# SET SET nuclear proto-onco, Macaca mulatta [F6WIQ0]

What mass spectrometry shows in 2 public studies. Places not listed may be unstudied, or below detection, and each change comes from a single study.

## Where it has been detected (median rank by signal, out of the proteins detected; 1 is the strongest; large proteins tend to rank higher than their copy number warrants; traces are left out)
* primary visual cortex	rank 240 of 1200 (1 study)
* entorhinal cortex	rank 440 of 1300 (1 study)
* dorsolateral prefrontal cortex	rank 450 of 1100 (1 study)

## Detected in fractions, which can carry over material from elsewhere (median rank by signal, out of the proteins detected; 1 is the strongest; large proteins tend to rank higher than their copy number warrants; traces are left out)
* prefrontal cortex, heat-stable fraction	rank 240 of 1200 (1 study)